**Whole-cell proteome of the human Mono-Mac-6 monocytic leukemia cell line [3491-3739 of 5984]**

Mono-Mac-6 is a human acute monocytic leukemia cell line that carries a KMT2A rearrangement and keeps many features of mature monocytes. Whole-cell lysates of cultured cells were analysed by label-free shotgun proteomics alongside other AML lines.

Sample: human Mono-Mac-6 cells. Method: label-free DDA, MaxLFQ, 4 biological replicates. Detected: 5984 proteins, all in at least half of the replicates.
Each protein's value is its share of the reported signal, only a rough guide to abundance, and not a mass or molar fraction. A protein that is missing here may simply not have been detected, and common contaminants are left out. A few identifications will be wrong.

TRAPPC11 (Trafficking protein particle complex subunit 11): 22 ppm; LUC7L (Putative RNA-binding protein Luc7-like 1): 22 ppm; EMP3 (Epithelial membrane protein 3): 22 ppm; SIRT2 (NAD-dependent protein deacetylase sirtuin-2): 22 ppm; LILRB4 (Leukocyte immunoglobulin-like receptor subfamily B member 4): 22 ppm; TUBB2B (Tubulin beta-2B chain): 22 ppm; DYNC1LI2 (Cytoplasmic dynein 1 light intermediate chain 2): 22 ppm; TFCP2 (Alpha-globin transcription factor CP2): 22 ppm; DERL1 (Derlin-1): 22 ppm; LRRC58 (Leucine-rich repeat-containing protein 58): 22 ppm; SEPHS2 (Selenide, water dikinase 2): 22 ppm; DYNC2H1 (Cytoplasmic dynein 2 heavy chain 1): 22 ppm; URM1 (Ubiquitin-related modifier 1): 22 ppm; OTUD4 (OTU domain-containing protein 4): 22 ppm.
SRBD1 (S1 RNA-binding domain-containing protein 1): 21 ppm; TERF2 (Telomeric repeat-binding factor 2): 21 ppm; RABEP1 (Rab GTPase-binding effector protein 1): 21 ppm; SPAG5 (Sperm-associated antigen 5): 21 ppm; MYLK (Myosin light chain kinase, smooth muscle): 21 ppm; PI4K2A (Phosphatidylinositol 4-kinase type 2-alpha): 21 ppm; CDK7 (Cyclin-dependent kinase 7): 21 ppm; EIF4EBP1 (Eukaryotic translation initiation factor 4E-binding protein 1): 21 ppm; COG5 (Conserved oligomeric Golgi complex subunit 5): 21 ppm; HEBP1 (Heme-binding protein 1): 21 ppm; DTD1 (D-aminoacyl-tRNA deacylase 1): 21 ppm; ANAPC2 (Anaphase-promoting complex subunit 2): 21 ppm; NOL7 (U3 small nucleolar RNA-associated protein NOL7): 21 ppm; ABHD12 (Lysophosphatidylserine lipase ABHD12): 21 ppm.
SMN1 (Survival motor neuron protein): 21 ppm; NDST1 (Bifunctional heparan sulfate N-deacetylase/N-sulfotransferase 1): 21 ppm; COX15 (Heme A synthase COX15): 21 ppm; EP400 (E1A-binding protein p400): 21 ppm; EXOSC3 (Exosome complex component RRP40): 21 ppm; RALBP1 (RalA-binding protein 1): 21 ppm; PPM1F (Protein phosphatase 1F): 21 ppm; OGA (Protein O-GlcNAcase): 21 ppm; NFU1 (NFU1 iron-sulfur cluster scaffold homolog, mitochondrial): 21 ppm; AURKA (Aurora kinase A): 21 ppm; NCKIPSD (NCK-interacting protein with SH3 domain): 21 ppm; DBT (Lipoamide acyltransferase component of branched-chain alpha-keto acid dehydrogenase complex, mitochondrial): 21 ppm; INTS7 (Integrator complex subunit 7): 21 ppm; WDR70 (WD repeat-containing protein 70): 21 ppm.
AGPAT5 (1-acyl-sn-glycerol-3-phosphate acyltransferase epsilon): 21 ppm; PTGR1 (Prostaglandin reductase 1): 21 ppm; INTS14 (Integrator complex subunit 14): 21 ppm; LAMC1 (Laminin subunit gamma-1): 21 ppm; SMARCD1 (SWI/SNF-related matrix-associated actin-dependent regulator of chromatin subfamily D member 1): 21 ppm; NDUFA7 (NADH dehydrogenase [ubiquinone] 1 alpha subcomplex subunit 7): 21 ppm; ATG4B (Cysteine protease ATG4B): 21 ppm; NDUFAF3 (NADH dehydrogenase [ubiquinone] 1 alpha subcomplex assembly factor 3): 21 ppm; TMEM38B (Trimeric intracellular cation channel type B): 21 ppm; DMAC1 (Distal membrane-arm assembly complex protein 1): 21 ppm; Mgu (Uroporphyrinogen-III synthase): 21 ppm; CRAT (Carnitine O-acetyltransferase): 21 ppm; ZMAT2 (Zinc finger matrin-type protein 2): 21 ppm; PEA15 (Astrocytic phosphoprotein PEA-15): 21 ppm.
CARD9 (Caspase recruitment domain-containing protein 9): 21 ppm; TOPBP1 (DNA topoisomerase 2-binding protein 1): 21 ppm; DUSP12 (Dual specificity protein phosphatase 12): 21 ppm; OTULIN (Ubiquitin thioesterase otulin): 21 ppm; GLRX5 (Glutaredoxin-related protein 5, mitochondrial): 21 ppm; DHRS7 (Dehydrogenase/reductase SDR family member 7): 21 ppm; POLR2J/POLR2J2/POLR2J3 (DNA-directed RNA polymerase II subunit RPB11-a): 21 ppm; USP16 (Ubiquitin carboxyl-terminal hydrolase 16): 21 ppm; ORMDL1 (ORM1-like protein 1): 21 ppm; NOL9 (Polynucleotide 5'-hydroxyl-kinase NOL9): 21 ppm; QPCTL (Glutaminyl-peptide cyclotransferase-like protein): 20 ppm; COX7A2 (Cytochrome c oxidase subunit 7A2, mitochondrial): 20 ppm; TRIM56 (E3 ubiquitin-protein ligase TRIM56): 20 ppm; NUDT4 (Diphosphoinositol polyphosphate phosphohydrolase 2): 20 ppm.
HMG20A (High mobility group protein 20A): 20 ppm; BRD8 (Bromodomain-containing protein 8): 20 ppm; NADK (NAD kinase): 20 ppm; TTC9C (Tetratricopeptide repeat protein 9C): 20 ppm; MRPL30 (Large ribosomal subunit protein uL30m): 20 ppm; TOM1 (Target of Myb1 membrane trafficking protein): 20 ppm; CFDP1 (Craniofacial development protein 1): 20 ppm; CCDC25 (Coiled-coil domain-containing protein 25): 20 ppm; NSUN4 (5-cytosine rRNA methyltransferase NSUN4): 20 ppm; FXR2 (RNA-binding protein FXR2): 20 ppm; TRMT61A (tRNA (adenine(58)-N(1))-methyltransferase catalytic subunit TRMT61A): 20 ppm; SP3 (Transcription factor Sp3): 20 ppm; ARL3 (ADP-ribosylation factor-like protein 3): 20 ppm; NDUFA3 (NADH dehydrogenase [ubiquinone] 1 alpha subcomplex subunit 3): 20 ppm.
HELZ (Probable helicase with zinc finger domain): 20 ppm; AAGAB (Alpha- and gamma-adaptin-binding protein p34): 20 ppm; MAK16 (Protein MAK16 homolog): 20 ppm; PTEN (Phosphatidylinositol 3,4,5-trisphosphate 3-phosphatase and dual-specificity protein phosphatase PTEN): 20 ppm; RUNX1 (Runt-related transcription factor 1): 20 ppm; INTS6 (Integrator complex subunit 6): 20 ppm; ZZEF1 (Zinc finger ZZ-type and EF-hand domain-containing protein 1): 20 ppm; CKS1B (Cyclin-dependent kinases regulatory subunit 1): 20 ppm; COQ8A (Atypical kinase COQ8A, mitochondrial): 20 ppm; LYPLAL1 (Lysophospholipase-like protein 1): 20 ppm; DNAJC17 (DnaJ homolog subfamily C member 17): 20 ppm; GPN1 (GPN-loop GTPase 1): 20 ppm; PDCD2L (Programmed cell death protein 2-like): 20 ppm; CLEC16A (Protein CLEC16A): 20 ppm.
POLR2G (DNA-directed RNA polymerase II subunit RPB7): 20 ppm; CFD (Complement factor D): 20 ppm; ERBIN (Erbin): 20 ppm; POGLUT1 (Protein O-glucosyltransferase 1): 20 ppm; LGALS8 (Galectin-8): 20 ppm; TNFAIP2 (Tumor necrosis factor alpha-induced protein 2): 20 ppm; STX8 (Syntaxin-8): 20 ppm; LRMDA (Leucine-rich melanocyte differentiation-associated protein): 20 ppm; GCC2 (GRIP and coiled-coil domain-containing protein 2): 20 ppm; MTIF3 (Translation initiation factor IF-3, mitochondrial): 20 ppm; RAB5B (Ras-related protein Rab-5B): 20 ppm; FIBP (Acidic fibroblast growth factor intracellular-binding protein): 20 ppm; USP3 (Ubiquitin carboxyl-terminal hydrolase 3): 20 ppm; DPM3 (Dolichol-phosphate mannosyltransferase subunit 3): 20 ppm.
TRAM1 (Translocating chain-associated membrane protein 1): 20 ppm; SCO1 (Protein SCO1 homolog, mitochondrial): 20 ppm; RPP40 (Ribonuclease P protein subunit p40): 20 ppm; MRPL48 (Large ribosomal subunit protein mL48): 20 ppm; SETD2 (Histone-lysine N-methyltransferase SETD2): 20 ppm; ZNF428 (Zinc finger protein 428): 20 ppm; MPHOSPH8 (M-phase phosphoprotein 8): 20 ppm; SMG8 (Nonsense-mediated mRNA decay factor SMG8): 20 ppm; SMC6 (Structural maintenance of chromosomes protein 6): 20 ppm; MSI2 (RNA-binding protein Musashi homolog 2): 20 ppm; ZGPAT (Zinc finger CCCH-type with G patch domain-containing protein): 20 ppm; CHD3 (Chromodomain-helicase-DNA-binding protein 3): 20 ppm; SYVN1 (E3 ubiquitin-protein ligase synoviolin): 20 ppm; FXN (Frataxin, mitochondrial): 20 ppm.
PEX3 (Peroxisomal biogenesis factor 3): 20 ppm; ARMC10 (Armadillo repeat-containing protein 10): 20 ppm; RFK (Riboflavin kinase): 20 ppm; TMEM126A (Transmembrane protein 126A): 20 ppm; NDUFC2/NDUFC2-KCTD14 (NADH dehydrogenase [ubiquinone] 1 subunit C2): 20 ppm; NDC1 (Nucleoporin NDC1): 20 ppm; ERAL1 (GTPase Era, mitochondrial): 20 ppm; ACADSB (Short/branched chain specific acyl-CoA dehydrogenase, mitochondrial): 20 ppm; RPL26L1 (Ribosomal protein uL24-like): 20 ppm; KIF14 (Kinesin-like protein KIF14): 20 ppm; NADSYN1 (Glutamine-dependent NAD(+) synthetase): 20 ppm; ERLEC1 (Endoplasmic reticulum lectin 1): 20 ppm; IMPACT (Protein IMPACT): 20 ppm; HAUS6 (HAUS augmin-like complex subunit 6): 20 ppm.
BUB1B (Mitotic checkpoint serine/threonine-protein kinase BUB1 beta): 19 ppm; VKORC1L1 (Vitamin K epoxide reductase complex subunit 1-like protein 1): 19 ppm; CLTCL1 (Clathrin heavy chain 2): 19 ppm; ELL (RNA polymerase II elongation factor ELL): 19 ppm; DUSP23 (Dual specificity protein phosphatase 23): 19 ppm; IVNS1ABP (Influenza virus NS1A-binding protein): 19 ppm; MIDEAS (Mitotic deacetylase-associated SANT domain protein): 19 ppm; CMSS1 (Protein CMSS1): 19 ppm; KIF20B (Kinesin-like protein KIF20B): 19 ppm; ANAPC7 (Anaphase-promoting complex subunit 7): 19 ppm; WRN (Bifunctional 3'-5' exonuclease/ATP-dependent helicase WRN): 19 ppm; STRN3 (Striatin-3): 19 ppm; RALB (Ras-related protein Ral-B): 19 ppm; TAPBPL (Tapasin-related protein): 19 ppm.
CPM (Carboxypeptidase M): 19 ppm; INTS9 (Integrator complex subunit 9): 19 ppm; POLR3A (DNA-directed RNA polymerase III subunit RPC1): 19 ppm; XRN1 (5'-3' exoribonuclease 1): 19 ppm; METTL2B/METTL2A (tRNA N(3)-cytidine methyltransferase METTL2B): 19 ppm; RNF126 (E3 ubiquitin-protein ligase RNF126): 19 ppm; PPP2R5A (Serine/threonine-protein phosphatase 2A 56 kDa regulatory subunit alpha isoform): 19 ppm; NRBF2 (Nuclear receptor-binding factor 2): 19 ppm; PIAS1 (E3 SUMO-protein ligase PIAS1): 19 ppm; CCDC88C (Protein Daple): 19 ppm; GOLGA4 (Golgin subfamily A member 4): 19 ppm; NIPSNAP1 (Protein NipSnap homolog 1): 19 ppm; XPC (DNA repair protein complementing XP-C cells): 19 ppm; SCAF1 (Splicing factor, arginine/serine-rich 19): 19 ppm.
CNNM4 (Metal transporter CNNM4): 19 ppm; LYRM7 (Complex III assembly factor LYRM7): 19 ppm; TRAPPC5 (Trafficking protein particle complex subunit 5): 19 ppm; MRPL23 (Large ribosomal subunit protein uL23m): 19 ppm; SMG1 (Serine/threonine-protein kinase SMG1): 19 ppm; POTEE (POTE ankyrin domain family member E): 19 ppm; BUB1 (Mitotic checkpoint serine/threonine-protein kinase BUB1): 19 ppm; CEP55 (Centrosomal protein of 55 kDa): 19 ppm; ACOT9 (Acyl-coenzyme A thioesterase 9, mitochondrial): 19 ppm; TOR4A (Torsin-4A): 19 ppm; ASCC2 (Activating signal cointegrator 1 complex subunit 2): 19 ppm; IMP3 (U3 small nucleolar ribonucleoprotein protein IMP3): 19 ppm; NR3C1 (Glucocorticoid receptor): 19 ppm; ZNF330 (Zinc finger protein 330): 19 ppm.
TMF1 (TATA element modulatory factor): 19 ppm; DENND10/DENND10P1 (DENN domain-containing protein 10): 19 ppm; DCTN3 (Dynactin subunit 3): 19 ppm; TAF6 (Transcription initiation factor TFIID subunit 6): 19 ppm; SZRD1 (SUZ RNA-binding domain-containing): 19 ppm; TPRKB (EKC/KEOPS complex subunit TPRKB): 19 ppm; PTER (N-acetyltaurine hydrolase): 19 ppm; PPP6R2 (Serine/threonine-protein phosphatase 6 regulatory subunit 2): 19 ppm; CNOT11 (CCR4-NOT transcription complex subunit 11): 19 ppm; NDUFB4 (NADH dehydrogenase [ubiquinone] 1 beta subcomplex subunit 4): 19 ppm; SCARB1 (Scavenger receptor class B member 1): 19 ppm; NLE1 (Notchless protein homolog 1): 19 ppm; TFB1M (Dimethyladenosine transferase 1, mitochondrial): 19 ppm; MRRF (Ribosome-recycling factor, mitochondrial): 19 ppm.
MAEA (E3 ubiquitin-protein transferase MAEA): 19 ppm; TOR3A (Torsin-3A): 19 ppm; EIPR1 (EARP and GARP complex-interacting protein 1): 19 ppm; TOX4 (TOX high mobility group box family member 4): 19 ppm; ZNF281 (Zinc finger protein 281): 19 ppm; ARL8A (ADP-ribosylation factor-like protein 8A): 19 ppm; SCO2 (Protein SCO2 homolog, mitochondrial): 19 ppm; PAPSS2 (Bifunctional 3'-phosphoadenosine 5'-phosphosulfate synthase 2): 18 ppm; WDR76 (WD repeat-containing protein 76): 18 ppm; STK39 (STE20/SPS1-related proline-alanine-rich protein kinase): 18 ppm; LEMD3 (Inner nuclear membrane protein Man1): 18 ppm; CERS6 (Ceramide synthase 6): 18 ppm; TMBIM6 (Bax inhibitor 1): 18 ppm; NDUFS5 (NADH dehydrogenase [ubiquinone] iron-sulfur protein 5): 18 ppm.
CDAN1 (Codanin-1): 18 ppm; TMEM192 (Transmembrane protein 192): 18 ppm; ATAD2B (ATPase family AAA domain-containing protein 2B): 18 ppm; RBMS1 (RNA-binding motif, single-stranded-interacting protein 1): 18 ppm; ETNK1 (Ethanolamine kinase 1): 18 ppm; NDUFAF7 (Protein arginine methyltransferase NDUFAF7, mitochondrial): 18 ppm; CNOT4 (CCR4-NOT transcription complex subunit 4): 18 ppm; POLR2M (DNA-directed RNA polymerase II subunit GRINL1A, isoforms 4/5): 18 ppm; RMND1 (Required for meiotic nuclear division protein 1 homolog): 18 ppm; TBC1D10B (TBC1 domain family member 10B): 18 ppm; LSM1 (U6 snRNA-associated Sm-like protein LSm1): 18 ppm; CHRAC1 (Chromatin accessibility complex protein 1): 18 ppm; MT-CO3 (Cytochrome c oxidase subunit 3): 18 ppm; NSRP1 (Nuclear speckle splicing regulatory protein 1): 18 ppm.
MBD2 (Methyl-CpG-binding domain protein 2): 18 ppm; LRRC57 (Leucine-rich repeat-containing protein 57): 18 ppm; H6PD (GDH/6PGL endoplasmic bifunctional protein): 18 ppm; ZCCHC3 (Zinc finger CCHC domain-containing protein 3): 18 ppm; LPP (Lipoma-preferred partner): 18 ppm; SLC29A1 (Equilibrative nucleoside transporter 1): 18 ppm; LDB1 (LIM domain-binding protein 1): 18 ppm; GCA (Grancalcin): 18 ppm; CCNA2 (Cyclin-A2): 18 ppm; GGPS1 (Geranylgeranyl pyrophosphate synthase): 18 ppm; MCM3AP (Germinal-center associated nuclear protein): 18 ppm; COMMD1 (COMM domain-containing protein 1): 18 ppm; FAHD2A (Oxaloacetate tautomerase FAHD2A, mitochondrial): 18 ppm; PNISR (Arginine/serine-rich protein PNISR): 18 ppm.
ORC4 (Origin recognition complex subunit 4): 18 ppm; NSA2 (Ribosome biogenesis protein NSA2 homolog): 18 ppm; PPP2R5E (Serine/threonine-protein phosphatase 2A 56 kDa regulatory subunit epsilon isoform): 18 ppm; MCRIP1 (Mapk-regulated corepressor-interacting protein 1): 18 ppm; CMAS (N-acylneuraminate cytidylyltransferase): 18 ppm; KCMF1 (E3 ubiquitin-protein ligase KCMF1): 18 ppm; TMX4 (Thioredoxin-related transmembrane protein 4): 18 ppm; NUB1 (NEDD8 ultimate buster 1): 18 ppm; MLLT1 (Protein ENL): 18 ppm; CUSTOS (Protein CUSTOS): 18 ppm; FAHD1 (Oxaloacetate tautomerase FAHD1, mitochondrial): 18 ppm.